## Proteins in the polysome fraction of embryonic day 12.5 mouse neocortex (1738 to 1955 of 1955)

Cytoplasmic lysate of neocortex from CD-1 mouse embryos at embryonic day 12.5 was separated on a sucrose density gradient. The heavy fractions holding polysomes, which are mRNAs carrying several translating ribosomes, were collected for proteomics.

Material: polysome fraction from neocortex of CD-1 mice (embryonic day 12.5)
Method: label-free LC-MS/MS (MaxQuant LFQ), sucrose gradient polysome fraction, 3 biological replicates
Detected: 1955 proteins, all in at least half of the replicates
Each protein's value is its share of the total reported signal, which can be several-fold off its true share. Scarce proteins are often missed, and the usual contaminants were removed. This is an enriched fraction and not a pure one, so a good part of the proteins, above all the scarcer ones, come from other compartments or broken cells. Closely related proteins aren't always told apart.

| gene name | accession | amount (ppm) | seen in |
| --- | --- | --- | --- |
| Gnl2 | Q99LH1 | 8.7 | 2/3 |
| Gps1 | Q99LD4 | 8.7 | 2/3 |
| Ap1m1 | P35585 | 8.7 | 2/3 |
| Son | Q9QX47 | 8.7 | 3/3 |
| Pcnx3 | Q8VI59 | 8.6 | 2/3 |
| Idh3g | P70404 | 8.6 | 2/3 |
| Fxyd6 | Q9D164 | 8.6 | 2/3 |
| Ptprd | Q64487 | 8.6 | 3/3 |
| Pigq | Q9QYT7 | 8.5 | 2/3 |
| Slc29a1 | Q9JIM1 | 8.5 | 2/3 |
| Ebp | P70245 | 8.5 | 2/3 |
| Mapk8ip3 | Q9ESN9 | 8.5 | 2/3 |
| Ctnnd2 | O35927 | 8.5 | 2/3 |
| Stxbp3 | Q60770 | 8.5 | 3/3 |
| Plxna3 | P70208 | 8.4 | 2/3 |
| Trappc3 | O55013 | 8.4 | 2/3 |
| Exoc2 | Q9D4H1 | 8.4 | 2/3 |
| Pds5b | Q4VA53 | 8.4 | 2/3 |
| Ddrgk1 | Q80WW9 | 8.3 | 3/3 |
| Nap1l4 | Q78ZA7 | 8.3 | 2/3 |
| Cul7 | Q8VE73 | 8.3 | 2/3 |
| Wdr46 | Q9Z0H1 | 8.3 | 2/3 |
| Dicer1 | Q8R418 | 8.2 | 3/3 |
| Anp32a | O35381 | 8.2 | 3/3 |
| Dock3 | F8VPQ1 | 8.2 | 2/3 |
| Megf8 | P60882 | 8.2 | 2/3 |
| Scpep1 | Q920A5 | 8.1 | 3/3 |
| Lsm2 | O35900 | 8.1 | 2/3 |
| Tbc1d17 | Q8BYH7 | 8.1 | 2/3 |
| Pi4k2a | Q2TBE6 | 8.1 | 2/3 |
| Rbms2 | Q8VC70 | 8.1 | 2/3 |
| Ptma | P26350 | 8 | 2/3 |
| Tomm6 | Q9CQN3 | 8 | 2/3 |
| Grsf1 | Q8C5Q4 | 8 | 2/3 |
| Med12 | A2AGH6 | 7.9 | 2/3 |
| Clcn7 | O70496 | 7.8 | 2/3 |
| Fibp | Q9JI19 | 7.8 | 3/3 |
| Sypl1 | O09117 | 7.7 | 2/3 |
| Parp1 | P11103 | 7.7 | 2/3 |
| Vcam1 | P29533 | 7.7 | 2/3 |
| Nob1 | Q8BW10 | 7.6 | 2/3 |
| Fv1 | P70213 | 7.6 | 2/3 |
| Nfx1 | B1AY10 | 7.6 | 2/3 |
| Mvp | Q9EQK5 | 7.6 | 2/3 |
| Golga7 | Q91W53 | 7.5 | 2/3 |
| Atg9a | Q68FE2 | 7.5 | 2/3 |
| Hspa9 | P38647 | 7.5 | 2/3 |
| Alpl | P09242 | 7.5 | 3/3 |
| Stx18 | Q8VDS8 | 7.5 | 2/3 |
| Ppic | P30412 | 7.4 | 2/3 |
| Cd200 | O54901 | 7.4 | 3/3 |
| Exoc3 | Q6KAR6 | 7.4 | 2/3 |
| Aldh1l1 | Q8R0Y6 | 7.4 | 2/3 |
| Cops2 | P61202 | 7.4 | 2/3 |
| Eif2ak3 | Q9Z2B5 | 7.4 | 2/3 |
| Elmo2 | Q8BHL5 | 7.3 | 2/3 |
| Cand2 | Q6ZQ73 | 7.3 | 2/3 |
| Exd2 | Q8VEG4 | 7.3 | 2/3 |
| Ntm | Q99PJ0 | 7.3 | 2/3 |
| Rhbdd2 | Q8VEK2 | 7.3 | 2/3 |
| Rap1b | Q99JI6 | 7.2 | 2/3 |
| Ube2i | P63280 | 7.2 | 2/3 |
| Pdhx | Q8BKZ9 | 7.2 | 2/3 |
| Kif21b | Q9QXL1 | 7 | 2/3 |
| Vldlr | P98156 | 7 | 2/3 |
| Rab6b | P61294 | 7 | 2/3 |
| Rmnd5a | Q80YQ8 | 6.9 | 2/3 |
| Opcml | Q6DFY2 | 6.9 | 2/3 |
| Lrpap1 | P55302 | 6.9 | 2/3 |
| Nckap1 | P28660 | 6.9 | 3/3 |
| Lrp6 | O88572 | 6.8 | 3/3 |
| Smpd4 | A0A338P6S3 | 6.8 | 2/3 |
| Glipr2 | Q9CYL5 | 6.7 | 2/3 |
| Myadm | O35682 | 6.7 | 2/3 |
| Lrch2 | Q3UMG5 | 6.7 | 2/3 |
| Ogfod3 | Q9D136 | 6.7 | 2/3 |
| Hmox2 | O70252 | 6.7 | 2/3 |
| Pds5a | Q6A026 | 6.7 | 2/3 |
| Pals2 | Q9JLB0 | 6.6 | 2/3 |
| Hnrnpa2b1 | O88569 | 6.6 | 3/3 |
| Mif | P34884 | 6.6 | 2/3 |
| Tf | Q921I1 | 6.5 | 2/3 |
| Extl3 | Q9WVL6 | 6.5 | 2/3 |
| Cdk13 | Q69ZA1 | 6.4 | 2/3 |
| Apob | E9Q414 | 6.4 | 3/3 |
| Lmtk2 | Q3TYD6 | 6.4 | 2/3 |
| Plscr3 | Q9JIZ9 | 6.4 | 2/3 |
| Snap23 | O09044 | 6.4 | 2/3 |
| Cpd | O89001 | 6.3 | 3/3 |
| Tdrkh | Q80VL1 | 6.2 | 2/3 |
| Pacc1 | Q9D771 | 6.2 | 2/3 |
| Atp1b2 | P14231 | 6.1 | 2/3 |
| Mcrip1 | Q3UGS4 | 6.1 | 2/3 |
| Tenm2 | Q9WTS5 | 6.1 | 2/3 |
| Rrp15 | Q9CYX7 | 6.1 | 2/3 |
| Ncam2 | O35136 | 6 | 2/3 |
| Vamp4 | O70480 | 6 | 2/3 |
| Cachd1 | Q6PDJ1 | 6 | 2/3 |
| Hnrnpll | Q921F4 | 6 | 2/3 |
| Llgl1 | Q80Y17 | 6 | 2/3 |
| Atic | Q9CWJ9 | 6 | 2/3 |
| Txn | P10639 | 5.9 | 2/3 |
| Exoc8 | Q6PGF7 | 5.9 | 2/3 |
| Dgcr8 | Q9EQM6 | 5.8 | 2/3 |
| Ints11 | Q9CWS4 | 5.8 | 2/3 |
| Yes1 | Q04736 | 5.8 | 2/3 |
| Slc1a3 | P56564 | 5.8 | 3/3 |
| Gria2 | E9QKC0 | 5.8 | 3/3 |
| Trrap | A0A1D5RLL4 | 5.7 | 3/3 |
| Rab4b | Q91ZR1 | 5.7 | 2/3 |
| Ipo9 | Q91YE6 | 5.6 | 2/3 |
| Iqcb1 | Q8BP00 | 5.6 | 2/3 |
| Tenm3 | Q9WTS6 | 5.6 | 3/3 |
| Ezr | P26040 | 5.6 | 2/3 |
| Itga5 | P11688 | 5.5 | 2/3 |
| Slc12a9 | Q99MR3 | 5.5 | 2/3 |
| Islr | Q6GU68 | 5.5 | 2/3 |
| Tcirg1 | Q9JHF5 | 5.4 | 2/3 |
| Slc38a9 | Q8BGD6 | 5.4 | 2/3 |
| Pex12 | Q8VC48 | 5.4 | 2/3 |
| Ahcyl1 | Q80SW1 | 5.4 | 2/3 |
| Adgrl2 | A0A0G2JFV3 | 5.3 | 2/3 |
| Uxs1 | Q91XL3 | 5.2 | 2/3 |
| Dhrs13 | Q5SS80 | 5.2 | 2/3 |
| Cnnm3 | Q32NY4 | 5.2 | 2/3 |
| Repin1 | Q5U4E2 | 5.1 | 2/3 |
| Ap1b1 | O35643 | 5.1 | 2/3 |
| Gak | Q99KY4 | 5.1 | 2/3 |
| Arfrp1 | Q8BXL7 | 5.1 | 2/3 |
| Sgta | Q8BJU0 | 4.9 | 2/3 |
| Esyt2 | Q3TZZ7 | 4.9 | 2/3 |
| Hmox1 | P14901 | 4.9 | 2/3 |
| Spr | Q91XH5 | 4.9 | 2/3 |
| Dcp2 | Q9CYC6 | 4.9 | 2/3 |
| Dnmt1 | P13864 | 4.9 | 3/3 |
| B4galt7 | Q8R087 | 4.8 | 2/3 |
| Psat1 | Q99K85 | 4.8 | 2/3 |
| Septin5 | Q9Z2Q6 | 4.8 | 2/3 |
| Ptprg | Q05909 | 4.7 | 2/3 |
| Colgalt1 | Q8K297 | 4.7 | 2/3 |
| Actr2 | P61161 | 4.7 | 2/3 |
| Stim1 | P70302 | 4.6 | 2/3 |
| Abca9 | Q8K449 | 4.6 | 2/3 |
| Ik | Q9Z1M8 | 4.6 | 2/3 |
| Fh | P97807 | 4.6 | 2/3 |
| Acsl3 | Q9CZW4 | 4.6 | 2/3 |
| Celf4 | Q7TSY6 | 4.5 | 2/3 |
| Actl6b | Q99MR0 | 4.5 | 2/3 |
| Snrpa | Q62189 | 4.5 | 2/3 |
| Cenpu | Q8C4M7 | 4.4 | 2/3 |
| Eps15l1 | Q60902 | 4.3 | 2/3 |
| Nefl | P08551 | 4.3 | 3/3 |
| Mkln1 | O89050 | 4.3 | 2/3 |
| Chlsn | Q9CXL3 | 4.2 | 2/3 |
| Fam3c | Q91VU0 | 4.2 | 2/3 |
| Aldh18a1 | Q9Z110 | 4.1 | 2/3 |
| Add1 | F8WGR0 | 4.1 | 2/3 |
| Mcm5 | P49718 | 4 | 2/3 |
| Twnk | Q8CIW5 | 4 | 2/3 |
| Pfn1 | P62962 | 4 | 2/3 |
| Gpi | P06745 | 3.9 | 3/3 |
| Dpp6 | Q9Z218 | 3.8 | 3/3 |
| Ifrd2 | Q9D8U0 | 3.8 | 2/3 |
| Dera | Q91YP3 | 3.8 | 2/3 |
| Ctdnep1 | Q3TP92 | 3.8 | 2/3 |
| App | P12023 | 3.7 | 2/3 |
| Trim32 | Q8CH72 | 3.7 | 2/3 |
| Hdlbp | Q8VDJ3 | 3.7 | 3/3 |
| Dpysl5 | Q9EQF6 | 3.6 | 2/3 |
| Ap1g1 | P22892 | 3.6 | 2/3 |
| Nmt1 | O70310 | 3.6 | 2/3 |
| Flnb | Q80X90 | 3.6 | 2/3 |
| Higd1a | Q9JLR9 | 3.5 | 2/3 |
| Med23 | Q80YQ2 | 3.5 | 2/3 |
| Fkbp4 | P30416 | 3.5 | 3/3 |
| Ptges3 | Q9R0Q7 | 3.5 | 2/3 |
| Sppl3 | Q9CUS9 | 3.4 | 2/3 |
| Tnc | Q80YX1 | 3.4 | 2/3 |
| Prxl2a | Q9CYH2 | 3.4 | 2/3 |
| Fbxo11 | Q7TPD1 | 3.3 | 2/3 |
| Exoc7 | O35250 | 3.3 | 2/3 |
| Ranbp1 | P34022 | 3.1 | 2/3 |
| Cacnb1 | Q8R3Z5 | 3 | 2/3 |
| Idh1 | O88844 | 2.8 | 2/3 |
| Hyou1 | Q9JKR6 | 2.8 | 2/3 |
| Mapre1 | Q61166 | 2.8 | 2/3 |
| Atp2b2 | Q9R0K7 | 2.7 | 2/3 |
| Nudc | O35685 | 2.7 | 2/3 |
| Gart | Q64737 | 2.6 | 2/3 |
| Tufm | Q8BFR5 | 2.6 | 2/3 |
| Myo10 | F8VQB6 | 2.6 | 2/3 |
| Taf6 | Q62311 | 2.5 | 2/3 |
| Idh2 | P54071 | 2.4 | 2/3 |
| Nrxn1 | Q9CS84 | 2.4 | 2/3 |
| Ppp2r1b | Q7TNP2 | 2.4 | 2/3 |
| Anapc4 | Q91W96 | 2.2 | 2/3 |
| Nudt21 | Q9CQF3 | 2.2 | 2/3 |
| P4hb | P09103 | 2.2 | 2/3 |
| Xpo1 | Q6P5F9 | 2.1 | 2/3 |
| Ptprk | A0A1W2P7Y1 | 2.1 | 2/3 |
| Atxn10 | P28658 | 2 | 2/3 |
| Mtrex | Q9CZU3 | 1.9 | 2/3 |
| Vps35 | Q9EQH3 | 1.9 | 2/3 |
| Fry | E9Q8I9 | 1.8 | 2/3 |
| Rcc2 | Q8BK67 | 1.7 | 2/3 |
| Gprin1 | Q3UNH4 | 1.7 | 2/3 |
| Kctd12 | Q6WVG3 | 1.6 | 2/3 |
| Pgd | Q9DCD0 | 1.6 | 2/3 |
| Msh6 | P54276 | 1.4 | 2/3 |
| Pdia6 | Q922R8 | 1.4 | 2/3 |
| Glrx3 | Q9CQM9 | 1.3 | 3/3 |
| Sars1 | P26638 | 1.2 | 2/3 |
| Piga | Q64323 | 1.2 | 2/3 |
| Nono | Q99K48 | 1.2 | 2/3 |
| Prdx6 | Q6GT24 | 1.1 | 2/3 |
| Lmtk3 | Q5XJV6 | 1.1 | 2/3 |
| Slc8a1 | P70414 | 0.91 | 2/3 |
| Fubp1 | Q91WJ8 | 0.76 | 2/3 |